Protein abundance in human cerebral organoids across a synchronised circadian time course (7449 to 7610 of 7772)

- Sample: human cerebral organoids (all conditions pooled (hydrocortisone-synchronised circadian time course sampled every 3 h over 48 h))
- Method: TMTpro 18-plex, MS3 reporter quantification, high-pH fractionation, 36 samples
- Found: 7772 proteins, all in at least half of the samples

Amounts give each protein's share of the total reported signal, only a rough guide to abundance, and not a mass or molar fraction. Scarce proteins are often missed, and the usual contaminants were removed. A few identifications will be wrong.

| rank | gene | accession | protein name | share (ppm) | detected in |
| --- | --- | --- | --- | --- | --- |
| 7449 | ABCC5 | O15440 | ATP-binding cassette sub-family C member 5 | 0.48 | 34/36 |
| 7450 | MPHOSPH9 | Q99550 | M-phase phosphoprotein 9 | 0.48 | 18/36 |
| 7451 | MAGEF1 | Q9HAY2 | Melanoma-associated antigen F1 | 0.48 | 36/36 |
| 7452 | WDR83 | Q9BRX9 | WD repeat domain-containing protein 83 | 0.48 | 36/36 |
| 7453 | RIMBP2 | O15034 | RIMS-binding protein 2 | 0.47 | 18/36 |
| 7454 | HMGCLL1 | Q8TB92 | 3-hydroxy-3-methylglutaryl-CoA lyase, cytoplasmic | 0.47 | 36/36 |
| 7455 | EIF4EBP1 | Q13541 | Eukaryotic translation initiation factor 4E-binding protein 1 | 0.47 | 36/36 |
| 7456 | NPHP1 | O15259 | Nephrocystin-1 | 0.47 | 36/36 |
| 7457 | ZBTB20 | Q9HC78 | Zinc finger and BTB domain-containing protein 20 | 0.47 | 36/36 |
| 7458 | PIP5K1B | O14986 | Phosphatidylinositol 4-phosphate 5-kinase type-1 beta | 0.47 | 18/36 |
| 7459 | TYRO3 | Q06418 | Tyrosine-protein kinase receptor TYRO3 | 0.47 | 35/36 |
| 7460 | NCOA6 | Q14686 | Nuclear receptor coactivator 6 | 0.46 | 18/36 |
| 7461 | PTPRO | Q16827 | Receptor-type tyrosine-protein phosphatase O | 0.46 | 18/36 |
| 7462 | ARAP3 | Q8WWN8 | Arf-GAP with Rho-GAP domain, ANK repeat and PH domain-containing protein 3 | 0.46 | 36/36 |
| 7463 | PNMA8B | Q9ULN7 | Paraneoplastic antigen-like protein 8B | 0.46 | 36/36 |
| 7464 | PTPN14 | Q15678 | Tyrosine-protein phosphatase non-receptor type 14 | 0.45 | 18/36 |
| 7465 | STK36 | Q9NRP7 | Serine/threonine-protein kinase 36 | 0.45 | 36/36 |
| 7466 | TWNK | Q96RR1 | Twinkle mtDNA helicase | 0.45 | 18/36 |
| 7467 | IFT43 | Q96FT9 | Intraflagellar transport protein 43 homolog | 0.45 | 36/36 |
| 7468 | RNF169 | Q8NCN4 | E3 ubiquitin-protein ligase RNF169 | 0.45 | 36/36 |
| 7469 | SGPP1 | Q9BX95 | Sphingosine-1-phosphate phosphatase 1 | 0.45 | 36/36 |
| 7470 | MTCL1 | Q9Y4B5 | Microtubule cross-linking factor 1 | 0.45 | 35/36 |
| 7471 | STK25 | O00506 | Serine/threonine-protein kinase 25 | 0.45 | 18/36 |
| 7472 | GFRA1 | P56159 | GDNF family receptor alpha-1 | 0.45 | 30/36 |
| 7473 | CSPP1 | Q1MSJ5 | Centrosome and spindle pole-associated protein 1 | 0.45 | 36/36 |
| 7474 | GDNF | P39905 | Glial cell line-derived neurotrophic factor | 0.45 | 18/36 |
| 7475 | ZBTB44 | Q8NCP5 | Zinc finger and BTB domain-containing protein 44 | 0.44 | 18/36 |
| 7476 | TYW5 | A2RUC4 | tRNA wybutosine-synthesizing protein 5 | 0.44 | 18/36 |
| 7477 | GABBR2 | O75899 | Gamma-aminobutyric acid type B receptor subunit 2 | 0.43 | 32/36 |
| 7478 | PEX6 | Q13608 | Peroxisomal ATPase PEX6 | 0.43 | 36/36 |
| 7479 | CDKN2AIPNL | Q96HQ2 | CDKN2AIP N-terminal-like protein | 0.43 | 35/36 |
| 7480 | RNFT2 | Q96EX2 | E3 ubiquitin-protein ligase RNFT2 | 0.43 | 18/36 |
| 7481 | TRPS1 | Q9UHF7 | Zinc finger transcription factor Trps1 | 0.43 | 18/36 |
| 7482 | PITPNM3 | Q9BZ71 | Membrane-associated phosphatidylinositol transfer protein 3 | 0.43 | 36/36 |
| 7483 | PIANP | Q8IYJ0 | PILR alpha-associated neural protein | 0.43 | 18/36 |
| 7484 | BCORL1 | Q5H9F3 | BCL-6 corepressor-like protein 1 | 0.43 | 36/36 |
| 7485 | RGS20 | O76081 | Regulator of G-protein signaling 20 | 0.42 | 26/36 |
| 7486 | SLC26A11 | Q86WA9 | Sodium-independent sulfate anion transporter | 0.42 | 18/36 |
| 7487 | RPH3A | Q9Y2J0 | Rabphilin-3A | 0.42 | 36/36 |
| 7488 | L3MBTL3 | Q96JM7 | Lethal(3)malignant brain tumor-like protein 3 | 0.42 | 36/36 |
| 7489 | UBXN2A | P68543 | UBX domain-containing protein 2A | 0.42 | 18/36 |
| 7490 | PPP1R3G | B7ZBB8 | Protein phosphatase 1 regulatory subunit 3G | 0.42 | 18/36 |
| 7491 | ZNF771 | Q7L3S4 | Zinc finger protein 771 | 0.42 | 36/36 |
| 7492 | GRID1 | Q9ULK0 | Glutamate receptor ionotropic, delta-1 | 0.41 | 36/36 |
| 7493 | H1-2 | P16403 | Histone H1.2 | 0.41 | 18/36 |
| 7494 | ZNF672 | Q499Z4 | Zinc finger protein 672 | 0.41 | 18/36 |
| 7495 | RNF168 | Q8IYW5 | E3 ubiquitin-protein ligase RNF168 | 0.41 | 18/36 |
| 7496 | OTC | P00480 | Ornithine transcarbamylase, mitochondrial | 0.41 | 32/36 |
| 7497 | PLEKHA8/PLEKHA3/PLEKHA8P1 | Q96JA3 | Pleckstrin homology domain-containing family A member 8 | 0.41 | 18/36 |
| 7498 | MRM1 | Q6IN84 | rRNA methyltransferase 1, mitochondrial | 0.41 | 31/36 |
| 7499 | IGSF1 | Q8N6C5 | Immunoglobulin superfamily member 1 | 0.41 | 18/36 |
| 7500 | IGSF9 | Q9P2J2 | Protein turtle homolog A | 0.41 | 36/36 |
| 7501 | SH3D19 | Q5HYK7 | SH3 domain-containing protein 19 | 0.41 | 18/36 |
| 7502 | NUFIP1 | Q9UHK0 | FMR1-interacting protein NUFIP1 | 0.41 | 18/36 |
| 7503 | LRP11 | Q86VZ4 | Low-density lipoprotein receptor-related protein 11 | 0.4 | 18/36 |
| 7504 | TMEM59 | Q9BXS4 | Transmembrane protein 59 | 0.4 | 36/36 |
| 7505 | CNTLN | Q9NXG0 | Centlein | 0.4 | 36/36 |
| 7506 | CBLB | Q13191 | E3 ubiquitin-protein ligase CBL-B | 0.4 | 18/36 |
| 7507 | PDZD4 | Q76G19 | PDZ domain-containing protein 4 | 0.4 | 36/36 |
| 7508 | TH | P07101 | Tyrosine 3-monooxygenase | 0.4 | 18/36 |
| 7509 | ARL6IP6 | Q8N6S5 | ADP-ribosylation factor-like protein 6-interacting protein 6 | 0.4 | 18/36 |
| 7510 | IL6ST | P40189 | Interleukin-6 receptor subunit beta | 0.4 | 18/36 |
| 7511 | INPP5E | Q9NRR6 | Phosphatidylinositol polyphosphate 5-phosphatase type IV | 0.4 | 36/36 |
| 7512 | TGFBR1 | P36897 | TGF-beta receptor type-1 | 0.4 | 36/36 |
| 7513 | EIF2AK1 | Q9BQI3 | Eukaryotic translation initiation factor 2-alpha kinase 1 | 0.4 | 36/36 |
| 7514 | PRKCG | P05129 | Protein kinase C gamma type | 0.4 | 18/36 |
| 7515 | KCTD9 | Q7L273 | BTB/POZ domain-containing protein KCTD9 | 0.4 | 36/36 |
| 7516 | MARCHF7 | Q9H992 | E3 ubiquitin-protein ligase MARCHF7 | 0.4 | 36/36 |
| 7517 | SLC35F1 | Q5T1Q4 | Solute carrier family 35 member F1 | 0.4 | 18/36 |
| 7518 | TSC22D2 | O75157 | TSC22 domain family protein 2 | 0.39 | 36/36 |
| 7519 | ASB3 | Q9Y575 | Ankyrin repeat and SOCS box protein 3 | 0.39 | 18/36 |
| 7520 | WNT7A | O00755 | Protein Wnt-7a | 0.39 | 36/36 |
| 7521 | FAM219B | Q5XKK7 | Protein FAM219B | 0.39 | 33/36 |
| 7522 | PWWP2A | Q96N64 | PWWP domain-containing protein 2A | 0.39 | 18/36 |
| 7523 | TNFRSF10B | O14763 | Tumor necrosis factor receptor superfamily member 10B | 0.39 | 35/36 |
| 7524 | CAPN6 | Q9Y6Q1 | Calpain-6 | 0.39 | 18/36 |
| 7525 | CHTF18 | Q8WVB6 | Chromosome transmission fidelity protein 18 homolog | 0.39 | 36/36 |
| 7526 | TONSL | Q96HA7 | Tonsoku-like protein | 0.39 | 36/36 |
| 7527 | RAD1 | O60671 | Cell cycle checkpoint protein RAD1 | 0.38 | 36/36 |
| 7528 | NSMCE3 | Q96MG7 | Non-structural maintenance of chromosomes element 3 homolog | 0.38 | 36/36 |
| 7529 | FAM133B | Q5BKY9 | Protein FAM133B | 0.38 | 18/36 |
| 7530 | FBH1 | Q8NFZ0 | F-box DNA helicase 1 | 0.38 | 36/36 |
| 7531 | DNAJC21 | Q5F1R6 | DnaJ homolog subfamily C member 21 | 0.38 | 36/36 |
| 7532 | KIFC3 | Q9BVG8 | Kinesin-like protein KIFC3 | 0.38 | 36/36 |
| 7533 | SCAP | Q12770 | Sterol regulatory element-binding protein cleavage-activating protein | 0.38 | 36/36 |
| 7534 | SHF | Q7M4L6 | SH2 domain-containing adapter protein F | 0.38 | 18/36 |
| 7535 | SENP1 | Q9P0U3 | Sentrin-specific protease 1 | 0.38 | 35/36 |
| 7536 | ZSWIM9 | Q86XI8 | Uncharacterized protein ZSWIM9 | 0.37 | 18/36 |
| 7537 | CDC20 | Q12834 | Cell division cycle protein 20 homolog | 0.37 | 36/36 |
| 7538 | FAN1 | Q9Y2M0 | Fanconi-associated nuclease 1 | 0.37 | 18/36 |
| 7539 | ADGRB1 | O14514 | Adhesion G protein-coupled receptor B1 | 0.37 | 36/36 |
| 7540 | MGLL | Q99685 | Monoglyceride lipase | 0.36 | 18/36 |
| 7541 | CDC42EP1 | Q00587 | Cdc42 effector protein 1 | 0.36 | 36/36 |
| 7542 | CEP68 | Q76N32 | Centrosomal protein of 68 kDa | 0.36 | 18/36 |
| 7543 | RFX2 | P48378 | DNA-binding protein RFX2 | 0.36 | 18/36 |
| 7544 | KDM6B | O15054 | Lysine-specific demethylase 6B | 0.36 | 32/36 |
| 7545 | SIDT2 | Q8NBJ9 | SID1 transmembrane family member 2 | 0.36 | 18/36 |
| 7546 | FAM167A | Q96KS9 | Protein FAM167A | 0.36 | 35/36 |
| 7547 | HPS3 | Q969F9 | BLOC-2 complex member HPS3 | 0.35 | 18/36 |
| 7548 | VANGL1 | Q8TAA9 | Vang-like protein 1 | 0.35 | 18/36 |
| 7549 | ZNF627/ZNF709 | Q7L945 | Zinc finger protein 627 | 0.35 | 35/36 |
| 7550 | LRFN4 | Q6PJG9 | Leucine-rich repeat and fibronectin type-III domain-containing protein 4 | 0.35 | 18/36 |
| 7551 | BRPF3 | Q9ULD4 | Bromodomain and PHD finger-containing protein 3 | 0.35 | 36/36 |
| 7552 | MRRF | Q96E11 | Ribosome-recycling factor, mitochondrial | 0.35 | 36/36 |
| 7553 | DAP | P51397 | Death-associated protein 1 | 0.35 | 33/36 |
| 7554 | LAMA3 | Q16787 | Laminin subunit alpha-3 | 0.35 | 36/36 |
| 7555 | MORN4 | Q8NDC4 | MORN repeat-containing protein 4 | 0.34 | 18/36 |
| 7556 | SSR3 | Q9UNL2 | Translocon-associated protein subunit gamma | 0.34 | 18/36 |
| 7557 | PSEN2 | P49810 | Presenilin-2 | 0.34 | 33/36 |
| 7558 | SAV1 | Q9H4B6 | Protein salvador homolog 1 | 0.34 | 18/36 |
| 7559 | NAB1 | Q13506 | NGFI-A-binding protein 1 | 0.34 | 36/36 |
| 7560 | DGKQ | P52824 | Diacylglycerol kinase theta | 0.34 | 18/36 |
| 7561 | ZIC5 | Q96T25 | Zinc finger protein ZIC 5 | 0.33 | 36/36 |
| 7562 | HPS1 | Q92902 | BLOC-3 complex member HPS1 | 0.33 | 18/36 |
| 7563 | ALKBH7 | Q9BT30 | Alpha-ketoglutarate-dependent dioxygenase alkB homolog 7, mitochondrial | 0.33 | 35/36 |
| 7564 | SPEG | Q15772 | Striated muscle preferentially expressed protein kinase | 0.33 | 34/36 |
| 7565 | CELF6 | Q96J87 | CUGBP Elav-like family member 6 | 0.33 | 34/36 |
| 7566 | PTPRU | Q92729 | Receptor-type tyrosine-protein phosphatase U | 0.32 | 36/36 |
| 7567 | MYT1L | Q9UL68 | Myelin transcription factor 1-like protein | 0.32 | 36/36 |
| 7568 | CCDC186 | Q7Z3E2 | Coiled-coil domain-containing protein 186 | 0.32 | 36/36 |
| 7569 | RTL5 | Q5HYW3 | Retrotransposon Gag-like protein 5 | 0.32 | 18/36 |
| 7570 | PEAK1 | Q9H792 | Inactive tyrosine-protein kinase PEAK1 | 0.32 | 18/36 |
| 7571 | MEIS1/MEIS3P1/MEIS3/… | O00470 | Homeobox protein Meis1 | 0.32 | 18/36 |
| 7572 | SLC35B1 | P78383 | Solute carrier family 35 member B1 | 0.32 | 18/36 |
| 7573 | FRY | Q5TBA9 | Protein furry homolog | 0.32 | 36/36 |
| 7574 | DCAF6 | Q58WW2 | DDB1- and CUL4-associated factor 6 | 0.32 | 18/36 |
| 7575 | JOSD1 | Q15040 | Josephin-1 | 0.32 | 18/36 |
| 7576 | INPP4B | O15327 | Inositol polyphosphate 4-phosphatase type II | 0.32 | 18/36 |
| 7577 | SVIP | Q8NHG7 | Small VCP/p97-interacting protein | 0.32 | 36/36 |
| 7578 | HEXD | Q8WVB3 | Hexosaminidase D | 0.32 | 18/36 |
| 7579 | NTN1 | O95631 | Netrin-1 | 0.31 | 35/36 |
| 7580 | ATP6V0A2 | Q9Y487 | V-type proton ATPase 116 kDa subunit a 2 | 0.31 | 36/36 |
| 7581 | DNER | Q8NFT8 | Delta and Notch-like epidermal growth factor-related receptor | 0.31 | 18/36 |
| 7582 | GZF1 | Q9H116 | GDNF-inducible zinc finger protein 1 | 0.31 | 36/36 |
| 7583 | CCDC106 | Q9BWC9 | Coiled-coil domain-containing protein 106 | 0.31 | 18/36 |
| 7584 | SCG5 | P05408 | Neuroendocrine protein 7B2 | 0.31 | 18/36 |
| 7585 | RPL22L1 | Q6P5R6 | Ribosomal protein eL22-like | 0.31 | 18/36 |
| 7586 | LRRC8D | Q7L1W4 | Volume-regulated anion channel subunit LRRC8D | 0.31 | 33/36 |
| 7587 | XKR4 | Q5GH76 | XK-related protein 4 | 0.31 | 18/36 |
| 7588 | HMBOX1 | Q6NT76 | Homeobox-containing protein 1 | 0.3 | 32/36 |
| 7589 | SCYL3 | Q8IZE3 | Protein-associating with the carboxyl-terminal domain of ezrin | 0.3 | 18/36 |
| 7590 | NYAP2 | Q9P242 | Neuronal tyrosine-phosphorylated phosphoinositide-3-kinase adapter 2 | 0.3 | 18/36 |
| 7591 | SYT13 | Q7L8C5 | Synaptotagmin-13 | 0.3 | 18/36 |
| 7592 | ELL | P55199 | RNA polymerase II elongation factor ELL | 0.3 | 28/36 |
| 7593 | SLC22A5 | O76082 | Organic cation/carnitine transporter 2 | 0.3 | 34/36 |
| 7594 | TNFRSF10D | Q9UBN6 | Tumor necrosis factor receptor superfamily member 10D | 0.29 | 18/36 |
| 7595 | ZFPM1 | Q8IX07 | Zinc finger protein ZFPM1 | 0.29 | 18/36 |
| 7596 | KANSL2 | Q9H9L4 | KAT8 regulatory NSL complex subunit 2 | 0.29 | 18/36 |
| 7597 | ITFG2 | Q969R8 | KICSTOR complex protein ITFG2 | 0.29 | 18/36 |
| 7598 | RING1 | Q06587 | E3 ubiquitin-protein ligase RING1 | 0.29 | 35/36 |
| 7599 | PLEKHG5 | O94827 | Pleckstrin homology domain-containing family G member 5 | 0.28 | 36/36 |
| 7600 | MKRN1 | Q9UHC7 | E3 ubiquitin-protein ligase makorin-1 | 0.28 | 18/36 |
| 7601 | BUB1B | O60566 | Mitotic checkpoint serine/threonine-protein kinase BUB1 beta | 0.28 | 18/36 |
| 7602 | ATF7 | P17544 | Cyclic AMP-dependent transcription factor ATF-7 | 0.28 | 18/36 |
| 7603 | CBY1 | Q9Y3M2 | Protein chibby homolog 1 | 0.28 | 36/36 |
| 7604 | MED31 | Q9Y3C7 | Mediator of RNA polymerase II transcription subunit 31 | 0.28 | 18/36 |
| 7605 | EID2 | Q8N6I1 | EP300-interacting inhibitor of differentiation 2 | 0.27 | 18/36 |
| 7606 | TCF7L2/TCF7/LEF1/… | Q9NQB0 | Transcription factor 7-like 2 | 0.27 | 18/36 |
| 7607 | SETD1B | Q9UPS6 | Histone-lysine N-methyltransferase SETD1B | 0.27 | 18/36 |
| 7608 | FBXW5 | Q969U6 | F-box/WD repeat-containing protein 5 | 0.27 | 36/36 |
| 7609 | AQP1 | P29972 | Aquaporin-1 | 0.27 | 18/36 |
| 7610 | PRKAG2 | Q9UGJ0 | 5'-AMP-activated protein kinase subunit gamma-2 | 0.26 | 18/36 |